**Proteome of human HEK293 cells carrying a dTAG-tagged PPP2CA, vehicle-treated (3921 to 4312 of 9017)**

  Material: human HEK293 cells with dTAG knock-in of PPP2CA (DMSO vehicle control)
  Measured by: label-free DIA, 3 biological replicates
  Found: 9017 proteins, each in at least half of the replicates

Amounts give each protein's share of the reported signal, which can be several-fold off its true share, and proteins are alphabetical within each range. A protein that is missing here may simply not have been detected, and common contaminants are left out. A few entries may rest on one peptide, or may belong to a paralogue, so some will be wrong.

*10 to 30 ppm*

| gene name | name |
| --- | --- |
| ABCB6 | ATP-binding cassette sub-family B member 6 |
| ABLIM1 | Actin-binding LIM protein 1 |
| ACOT1 | Acyl-coenzyme A thioesterase 1 |
| ACTR8 | Actin-related protein 8 |
| AGO2 | Protein argonaute-2 |
| AGPAT2 | 1-acyl-sn-glycerol-3-phosphate acyltransferase beta |
| AGTPBP1 | Cytosolic carboxypeptidase 1 |
| AIDA | Axin interactor, dorsalization-associated protein |
| ALDH1L2 | Mitochondrial 10-formyltetrahydrofolate dehydrogenase |
| ALG5 | Dolichyl-phosphate beta-glucosyltransferase |
| ANKZF1 | tRNA endonuclease ANKZF1 |
| AP1G2 | AP-1 complex subunit gamma-like 2 |
| AP3M2 | AP-3 complex subunit mu-2 |
| APCDD1L | Protein APCDD1-like |
| APP | Amyloid-beta precursor protein |
| ARFGEF1/ARFGEF2 | Brefeldin A-inhibited guanine nucleotide-exchange protein 1 |
| ARHGAP8 | Rho GTPase-activating protein 8 |
| ARHGEF18 | Rho guanine nucleotide exchange factor 18 |
| ARID2 | AT-rich interactive domain-containing protein 2 |
| ARMC10 | Armadillo repeat-containing protein 10 |
| ARPIN | Arpin |
| ARSA | Arylsulfatase A |
| ASF1B | Histone chaperone ASF1B |
| ATAD5 | ATPase family AAA domain-containing protein 5 |
| ATG101 | Autophagy-related protein 101 |
| ATM | Serine-protein kinase ATM |
| ATP6AP2 | Renin receptor |
| ATP6V0A2 | V-type proton ATPase 116 kDa subunit a 2 |
| AVEN | Cell death regulator Aven |
| BAZ2A | Bromodomain adjacent to zinc finger domain protein 2A |
| BCKDHA | 2-oxoisovalerate dehydrogenase subunit alpha, mitochondrial |
| BCL2L13 | Bcl-2-like protein 13 |
| BCL7C | B-cell CLL/lymphoma 7 protein family member C |
| BCOR | BCL-6 corepressor |
| BET1 | BET1 homolog |
| BLOC1S3 | Biogenesis of lysosome-related organelles complex 1 subunit 3 |
| BOD1 | Biorientation of chromosomes in cell division protein 1 |
| BOLA3 | BolA-like protein 3 |
| BRAT1 | Integrator complex assembly factor BRAT1 |
| BRD1 | Bromodomain-containing protein 1 |
| BUD13 | BUD13 homolog |
| C15orf40 | UPF0235 protein C15orf40 |
| C19orf25 | UPF0449 protein C19orf25 |
| C5orf22 | UPF0489 protein C5orf22 |
| CACUL1 | CDK2-associated and cullin domain-containing protein 1 |
| CAPN7 | Calpain-7 |
| CARMIL1 | F-actin-uncapping protein LRRC16A |
| CBLB | E3 ubiquitin-protein ligase CBL-B |
| CBR4 | 3-oxoacyl-[acyl-carrier-protein] reductase |
| CCDC51 | Mitochondrial potassium channel |
| CCNB2 | G2/mitotic-specific cyclin-B2 |
| CDC45 | Cell division control protein 45 homolog |
| CDCA5 | Sororin |
| CDK7 | Cyclin-dependent kinase 7 |
| CDKN2AIP | CDKN2A-interacting protein |
| CENPU | Centromere protein U |
| CEP20 | Centrosomal protein 20 |
| CEP55 | Centrosomal protein of 55 kDa |
| CERT1 | Ceramide transfer protein |
| CHCHD6 | MICOS complex subunit MIC25 |
| CHEK1 | Serine/threonine-protein kinase Chk1 |
| CHTF18 | Chromosome transmission fidelity protein 18 homolog |
| CIAO2A | Cytosolic iron-sulfur assembly component 2A |
| CIR1 | Corepressor interacting with RBPJ 1 |
| CLCN3/CLCN5 | H(+)/Cl(-) exchange transporter 3 |
| CLCN5 | H(+)/Cl(-) exchange transporter 5 |
| CLCN7 | H(+)/Cl(-) exchange transporter 7 |
| CLEC16A | Protein CLEC16A |
| CLIP1 | CAP-Gly domain-containing linker protein 1 |
| CLU | Clusterin |
| CNOT6/CNOT6L | CCR4-NOT transcription complex subunit 6 |
| CNOT7 | CCR4-NOT transcription complex subunit 7 |
| CNPY3 | Protein canopy homolog 3 |
| COG5 | Conserved oligomeric Golgi complex subunit 5 |
| COG7 | Conserved oligomeric Golgi complex subunit 7 |
| COX19 | Cytochrome c oxidase assembly protein COX19 |
| CRAT | Carnitine O-acetyltransferase |
| CREB1 | Cyclic AMP-responsive element-binding protein 1 |
| CREBBP/EP300 | CREB-binding protein |
| CRTC2 | CREB-regulated transcription coactivator 2 |
| CSNK1G2/CSNK1G3 | Casein kinase I isoform gamma-2 |
| CSRP1 | Cysteine and glycine-rich protein 1 |
| CSTF2T | Cleavage stimulation factor subunit 2 tau variant |
| CTCF | Transcriptional repressor CTCF |
| CTU1 | Cytoplasmic tRNA 2-thiolation protein 1 |
| CUX1 |  |
| CYP2D7 | Cytochrome P450 2D7 |
| CYTH1/CYTH2/CYTH3 | Cytohesin-1 |
| DAG1 | Dystroglycan 1 |
| DCAF8 | DDB1- and CUL4-associated factor 8 |
| DCTN5 | Dynactin subunit 5 |
| DDAH2 | Putative hydrolase DDAH2 |
| DGCR8 | Microprocessor complex subunit DGCR8 |
| DHX29/DHX57 | ATP-dependent RNA helicase DHX29 |
| DIS3L2 | DIS3-like exonuclease 2 |
| DNAJC21 | DnaJ homolog subfamily C member 21 |
| DOCK1 | Dedicator of cytokinesis protein 1 |
| DUS2 | tRNA-dihydrouridine(20) synthase [NAD(P)+]-like |
| DUSP11 | RNA/RNP complex-1-interacting phosphatase |
| DUSP12 | Dual specificity protein phosphatase 12 |
| DYNC2H1 | Cytoplasmic dynein 2 heavy chain 1 |
| DYRK1A | Dual specificity tyrosine-phosphorylation-regulated kinase 1A |
| E2F6 | Transcription factor E2F6 |
| ECSIT | Evolutionarily conserved signaling intermediate in Toll pathway, mitochondrial |
| EEF1AKNMT |  |
| EHMT2 | Histone-lysine N-methyltransferase EHMT2 |
| EIF4ENIF1 | Eukaryotic translation initiation factor 4E transporter |
| ELOA | Elongin-A |
| EPN1 | Epsin-1 |
| ERC1/ERC2 | ELKS/Rab6-interacting/CAST family member 1 |
| ERCC6L | DNA excision repair protein ERCC-6-like |
| ERGIC3 | Endoplasmic reticulum-Golgi intermediate compartment protein 3 |
| ETFDH | Electron transfer flavoprotein-ubiquinone oxidoreductase, mitochondrial |
| FAM133B | Protein FAM133B |
| FAM169A | Soluble lamin-associated protein of 75 kDa |
| FASTKD5 | FAST kinase domain-containing protein 5, mitochondrial |
| FBLN1 | Fibulin-1 |
| FBXL18 | F-box/LRR-repeat protein 18 |
| FHIP2A | FHF complex subunit HOOK interacting protein 2A |
| FHL3 | Four and a half LIM domains protein 3 |
| FKBP7 | Peptidyl-prolyl cis-trans isomerase FKBP7 |
| FLYWCH1 | FLYWCH-type zinc finger-containing protein 1 |
| FNBP1L | Formin-binding protein 1-like |
| FUCA1 | Tissue alpha-L-fucosidase |
| FUNDC2 | FUN14 domain-containing protein 2 |
| FXN | Frataxin, mitochondrial |
| GALNT6 | Polypeptide N-acetylgalactosaminyltransferase 6 |
| GAN | Gigaxonin |
| GCAT | 2-amino-3-ketobutyrate coenzyme A ligase, mitochondrial |
| GGCX | Vitamin K-dependent gamma-carboxylase |
| GID8 | Glucose-induced degradation protein 8 homolog |
| GLDC | Glycine dehydrogenase (decarboxylating), mitochondrial |
| GLG1 | Golgi apparatus protein 1 |
| GNPDA2 | Glucosamine-6-phosphate deaminase 2 |
| GOLGA2 | Golgin subfamily A member 2 |
| GOLGA3 | Golgin subfamily A member 3 |
| GOLPH3L | Golgi phosphoprotein 3-like |
| GPAT4 | Glycerol-3-phosphate acyltransferase 4 |
| GPATCH4 | G patch domain-containing protein 4 |
| GPATCH8 | G patch domain-containing protein 8 |
| GPX8 | Probable glutathione peroxidase 8 |
| GRAMD1A | Protein Aster-A |
| GRIPAP1 | GRIP1-associated protein 1 |
| GTF2H3 | General transcription factor IIH subunit 3 |
| GTF2H5 | General transcription factor IIH subunit 5 |
| GTPBP10 | GTP-binding protein 10 |
| GTPBP3 | 5-taurinomethyluridine-[tRNA] synthase subunit GTPB3, mitochondrial |
| HERC2 | E3 ubiquitin-protein ligase HERC2 |
| HERC5 | E3 ISG15--protein ligase HERC5 |
| HIF1AN | Hypoxia-inducible factor 1-alpha inhibitor |
| HINT3 | Adenosine 5'-monophosphoramidase HINT3 |
| HMG20A | High mobility group protein 20A |
| HMG20B | SWI/SNF-related matrix-associated actin-dependent regulator of chromatin subfamily E member 1-related |
| HOOK3 | Protein Hook homolog 3 |
| HPF1 | Histone PARylation factor 1 |
| HS1BP3 | HCLS1-binding protein 3 |
| HSF1 | Heat shock factor protein 1 |
| HSPA12A | Heat shock 70 kDa protein 12A |
| IBA57 | Iron-sulfur cluster assembly factor IBA57, mitochondrial |
| IER3IP1 | Immediate early response 3-interacting protein 1 |
| IKBKG | NF-kappa-B essential modulator |
| INPPL1 | Phosphatidylinositol 3,4,5-trisphosphate 5-phosphatase 2 |
| INTS14 | Integrator complex subunit 14 |
| INTS2 | Integrator complex subunit 2 |
| INTS5 | Integrator complex subunit 5 |
| INTS8 | Integrator complex subunit 8 |
| INTS9 | Integrator complex subunit 9 |
| IRS2 | Insulin receptor substrate 2 |
| ISL2 | Insulin gene enhancer protein ISL-2 |
| ISY1 | Pre-mRNA-splicing factor ISY1 homolog |
| ITCH | E3 ubiquitin-protein ligase Itchy homolog |
| ITPK1 | Inositol-tetrakisphosphate 1-kinase |
| JUN | Transcription factor Jun |
| KATNB1 | Katanin p80 WD40 repeat-containing subunit B1 |
| KDM4B | Lysine-specific demethylase 4B |
| KDSR | 3-ketodihydrosphingosine reductase |
| KIF18B | Kinesin-like protein KIF18B |
| KLC3/KLC4 | Kinesin light chain 3 |
| KLC4 | Kinesin light chain 4 |
| KLF4 | Krueppel-like factor 4 |
| KLHL13/KLHL9 | Kelch-like protein 13 |
| KMT2A/KMT2B | Histone-lysine N-methyltransferase 2A |
| LARP1B | La-related protein 1B |
| LATS1 | Serine/threonine-protein kinase LATS1 |
| LDAH | Lipid droplet-associated hydrolase |
| LENG8 | Leukocyte receptor cluster member 8 |
| LIMD1 | LIM domain-containing protein 1 |
| LRCH1 | Leucine-rich repeat and calponin homology domain-containing protein 1 |
| LUZP1 | Leucine zipper protein 1 |
| LYRM4 | LYR motif-containing protein 4 |
| LYSMD1 | LysM and putative peptidoglycan-binding domain-containing protein 1 |
| MAD1L1 | Mitotic spindle assembly checkpoint protein MAD1 |
| MAP7D3 | MAP7 domain-containing protein 3 |
| MAPK9 | Mitogen-activated protein kinase 9 |
| MAU2 | MAU2 chromatid cohesion factor homolog |
| MBOAT7 | Membrane-bound acylglycerophosphatidylinositol O-acyltransferase MBOAT7 |
| MCM3AP | Germinal-center associated nuclear protein |
| MED1 | Mediator of RNA polymerase II transcription subunit 1 |
| MED23 | Mediator of RNA polymerase II transcription subunit 23 |
| MED24 | Mediator of RNA polymerase II transcription subunit 24 |
| MED30 | Mediator of RNA polymerase II transcription subunit 30 |
| MEN1 | Menin |
| METTL26 | Methyltransferase-like 26 |
| METTL8 | tRNA N(3)-cytidine methyltransferase METTL8, mitochondrial |
| MFN2 | Mitofusin-2 |
| MICAL3 | [F-actin]-monooxygenase MICAL3 |
| MINDY1 | Ubiquitin carboxyl-terminal hydrolase MINDY-1 |
| MIS12 | Protein MIS12 homolog |
| MLLT1 | Protein ENL |
| MMS22L | Protein MMS22-like |
| MNAT1 | CDK-activating kinase assembly factor MAT1 |
| MOCS2 |  |
| MORC2 | ATPase MORC2 |
| MOSPD2 | Motile sperm domain-containing protein 2 |
| MRPL27 | Large ribosomal subunit protein bL27m |
| MRPL33 | Large ribosomal subunit protein bL33m |
| MTFP1 | Mitochondrial fission process protein 1 |
| MTMR2 | Phosphatidylinositol-3,5-bisphosphate 3-phosphatase MTMR2 |
| MTMR9 | Myotubularin-related protein 9 |
| MVB12A | Multivesicular body subunit 12A |
| NAA40 | N-alpha-acetyltransferase 40 |
| NAGA | Alpha-N-acetylgalactosaminidase |
| NAT14 | Probable N-acetyltransferase 14 |
| NCAPD3 | Condensin-2 complex subunit D3 |
| NDUFA3 | NADH dehydrogenase [ubiquinone] 1 alpha subcomplex subunit 3 |
| NECTIN2 | Nectin-2 |
| NFATC2IP | NFATC2-interacting protein |
| NFRKB | Nuclear factor related to kappa-B-binding protein |
| NOL8 | Nucleolar protein 8 |
| NOM1 | Nucleolar MIF4G domain-containing protein 1 |
| OSBPL5/OSBPL8 | Oxysterol-binding protein-related protein 5 |
| OTULIN | Ubiquitin thioesterase otulin |
| P4HA2 | Prolyl 4-hydroxylase subunit alpha-2 |
| PACS1 | Phosphofurin acidic cluster sorting protein 1 |
| PAM16 | Mitochondrial import inner membrane translocase subunit TIM16 |
| PC | Pyruvate carboxylase, mitochondrial |
| PCCA | Propionyl-CoA carboxylase alpha chain, mitochondrial |
| PCGF1 | Polycomb group RING finger protein 1 |
| PDE8A | High affinity cAMP-specific and IBMX-insensitive 3',5'-cyclic phosphodiesterase 8A |
| PEX19 | Peroxisomal biogenesis factor 19 |
| PEX3 | Peroxisomal biogenesis factor 3 |
| PHYKPL | 5-phosphohydroxy-L-lysine phospho-lyase |
| PICALM | Phosphatidylinositol-binding clathrin assembly protein |
| PKP2 | Plakophilin-2 |
| PLEKHF1 | Pleckstrin homology domain-containing family F member 1 |
| PLEKHM3 | Pleckstrin homology domain-containing family M member 3 |
| PLGRKT | Plasminogen receptor (KT) |
| PNMA2 | Paraneoplastic antigen Ma2 |
| POGLUT1 | Protein O-glucosyltransferase 1 |
| POGLUT2 | Protein O-glucosyltransferase 2 |
| POLR3E | DNA-directed RNA polymerase III subunit RPC5 |
| POLR3K | DNA-directed RNA polymerase III subunit RPC10 |
| POLRMT | DNA-directed RNA polymerase, mitochondrial |
| POP4 | Ribonuclease P protein subunit p29 |
| PPFIA1 | Liprin-alpha-1 |
| PPIC | Peptidyl-prolyl cis-trans isomerase C |
| PPM1E | Protein phosphatase 1E |
| PPP3CB | Serine/threonine-protein phosphatase 2B catalytic subunit beta isoform |
| PPP4R3B | Serine/threonine-protein phosphatase 4 regulatory subunit 3B |
| PPP6R2 | Serine/threonine-protein phosphatase 6 regulatory subunit 2 |
| PRKAR1B | cAMP-dependent protein kinase type I-beta regulatory subunit |
| PRKAR2B | cAMP-dependent protein kinase type II-beta regulatory subunit |
| PRKCA | Protein kinase C alpha type |
| PRKCI | Protein kinase C iota type |
| PRRC1 | Protein PRRC1 |
| PSMG4 | Proteasome assembly chaperone 4 |
| PTCD1 | Pentatricopeptide repeat-containing protein 1, mitochondrial |
| PTDSS2 | Phosphatidylserine synthase 2 |
| PTK2 | Focal adhesion kinase 1 |
| PUM2 | Pumilio homolog 2 |
| QSOX2 | Sulfhydryl oxidase 2 |
| RABEPK | Rab9 effector protein with kelch motifs |
| RAD18 | E3 ubiquitin-protein ligase RAD18 |
| RARS2 | Probable arginine--tRNA ligase, mitochondrial |
| RBM7 | RNA-binding protein 7 |
| RBMXL1 | RNA binding motif protein, X-linked-like-1 |
| RDH13 | Retinol dehydrogenase 13 |
| RETREG3 | Reticulophagy regulator 3 |
| RFX1 | MHC class II regulatory factor RFX1 |
| RILPL1 | RILP-like protein 1 |
| RNF113A | E3 ubiquitin-protein ligase RNF113A |
| RNF7 | RING-box protein 2 |
| RNPC3 | RNA-binding region-containing protein 3 |
| RSF1 | Remodeling and spacing factor 1 |
| RTF2 | Replication termination factor 2 |
| SAP130 | Histone deacetylase complex subunit SAP130 |
| SAP30 | Histone deacetylase complex subunit SAP30 |
| SCPEP1 | Retinoid-inducible serine carboxypeptidase |
| SDAD1 | Protein SDA1 homolog |
| SDE2 | Splicing regulator SDE2 |
| SERPINB1 | Leukocyte elastase inhibitor |
| SETD1A | Histone-lysine N-methyltransferase SETD1A |
| SINHCAF | SIN3-HDAC complex-associated factor |
| SLC25A21 | Mitochondrial 2-oxodicarboxylate carrier |
| SLC25A28 | Mitoferrin-2 |
| SLC27A1/SLC27A4 | Long-chain fatty acid transport protein 1 |
| SLC27A3 | Long-chain fatty acid transport protein 3 |
| SLC33A1 | Acetyl-coenzyme A transporter 1 |
| SLC38A1 | Sodium-coupled neutral amino acid symporter 1 |
| SLC6A15 | Sodium-dependent neutral amino acid transporter B(0)AT2 |
| SLC7A11 | Cystine/glutamate transporter |
| SLMAP | Sarcolemmal membrane-associated protein |
| SMC5 | Structural maintenance of chromosomes protein 5 |
| SNCA | Alpha-synuclein |
| SP100/SP140L | Nuclear autoantigen Sp-100 |
| SPPL2A | Signal peptide peptidase-like 2A |
| SQLE | Squalene monooxygenase |
| SRFBP1 | Serum response factor-binding protein 1 |
| SRSF12 | Serine/arginine-rich splicing factor 12 |
| SSU72 | RNA polymerase II subunit A C-terminal domain phosphatase SSU72 |
| STAM | Signal transducing adapter molecule 1 |
| STARD7 | StAR-related lipid transfer protein 7, mitochondrial |
| STBD1 | Starch-binding domain-containing protein 1 |
| STK10 | Serine/threonine-protein kinase 10 |
| STK4 | Serine/threonine-protein kinase 4 |
| STX17 | Syntaxin-17 |
| STX5 | Syntaxin-5 |
| STYX | Serine/threonine/tyrosine-interacting protein |
| SUGP1 | SURP and G-patch domain-containing protein 1 |
| SWAP70 | Switch-associated protein 70 |
| SYF2 | Pre-mRNA-splicing factor SYF2 |
| SYK | Tyrosine-protein kinase SYK |
| TAF4 | Transcription initiation factor TFIID subunit 4 |
| TAF8 | Transcription initiation factor TFIID subunit 8 |
| TAF9/TAF9B | Transcription initiation factor TFIID subunit 9 |
| TAOK1 | Serine/threonine-protein kinase TAO1 |
| TARBP1 | tRNA (guanosine(18)-2'-O)-methyltransferase TARBP1 |
| TARS3 | Threonine--tRNA ligase 2, cytoplasmic |
| TBC1D10B | TBC1 domain family member 10B |
| TBCC | Tubulin-specific chaperone C |
| TBCEL | Tubulin-specific chaperone cofactor E-like protein |
| TBK1 | Serine/threonine-protein kinase TBK1 |
| TBL1X/TBL1XR1 | F-box-like/WD repeat-containing protein TBL1X |
| TCEAL1 | Transcription elongation factor A protein-like 1 |
| TDP1 | Tyrosyl-DNA phosphodiesterase 1 |
| THG1L | Probable tRNA(His) guanylyltransferase |
| TIMM10 | Mitochondrial import inner membrane translocase subunit Tim10 |
| TIMMDC1 | Complex I assembly factor TIMMDC1, mitochondrial |
| TLK1/TLK2 | Serine/threonine-protein kinase tousled-like 1 |
| TMED8 | Protein TMED8 |
| TMEM115 | Transmembrane protein 115 |
| TMEM14C | Transmembrane protein 14C |
| TMEM161A | Transmembrane protein 161A |
| TMEM165 | Putative divalent cation/proton antiporter TMEM165 |
| TMEM201 | Transmembrane protein 201 |
| TMEM87A | Transmembrane protein 87A |
| TMSB4X | Thymosin beta-4 |
| TOR1A | Torsin-1A |
| TOX4 | TOX high mobility group box family member 4 |
| TP53BP2 | Apoptosis-stimulating of p53 protein 2 |
| TRAF6 | TNF receptor-associated factor 6 |
| TRAPPC2L | Trafficking protein particle complex subunit 2-like protein |
| TRIM11 | E3 ubiquitin-protein ligase TRIM11 |
| TRNT1 | CCA tRNA nucleotidyltransferase 1, mitochondrial |
| TTF2 | Transcription termination factor 2 |
| TTI1 | TELO2-interacting protein 1 homolog |
| TUBGCP6 | Gamma-tubulin complex component 6 |
| UBAC1 | Ubiquitin-associated domain-containing protein 1 |
| UBE2B | Ubiquitin-conjugating enzyme E2 B |
| UBL7 | Ubiquitin-like protein 7 |
| UCKL1 | Uridine-cytidine kinase-like 1 |
| UFSP2 | Ufm1-specific protease 2 |
| UNC119B | Protein unc-119 homolog B |
| UPF2 | Regulator of nonsense transcripts 2 |
| URM1 | Ubiquitin-related modifier 1 |
| USP36 | Ubiquitin carboxyl-terminal hydrolase 36 |
| USP4 | Ubiquitin carboxyl-terminal hydrolase 4 |
| VAC14 | Protein VAC14 homolog |
| VASP | Vasodilator-stimulated phosphoprotein |
| VCPIP1 | Deubiquitinating protein VCPIP1 |
| VPS16 | Vacuolar protein sorting-associated protein 16 homolog |
| VPS18 | Vacuolar protein sorting-associated protein 18 homolog |
| VPS28 | Vacuolar protein sorting-associated protein 28 homolog |
| VPS33A | Vacuolar protein sorting-associated protein 33A |
| VPS33B | Vacuolar protein sorting-associated protein 33B |
| VPS35L | VPS35 endosomal protein-sorting factor-like |
| VPS39 | Vam6/Vps39-like protein |
| WARS2 | Tryptophan--tRNA ligase, mitochondrial |
| WASHC3 | WASH complex subunit 3 |
| WDR55 | WD repeat-containing protein 55 |
| WIPF1 | WAS/WASL-interacting protein family member 1 |
| WIPF2 | WAS/WASL-interacting protein family member 2 |
| WRAP53 | Telomerase Cajal body protein 1 |
| YAF2 | YY1-associated factor 2 |
| YES1 | Tyrosine-protein kinase Yes |
| YIF1A | Protein YIF1A |
| ZADH2 |  |
| ZBTB33 | Transcriptional regulator Kaiso |
| ZCCHC3 | Zinc finger CCHC domain-containing protein 3 |
| ZMIZ1/ZMIZ2 | Zinc finger MIZ domain-containing protein 1 |
| ZSWIM8 | Zinc finger SWIM domain-containing protein 8 |
| ZYG11B | Protein zyg-11 homolog B |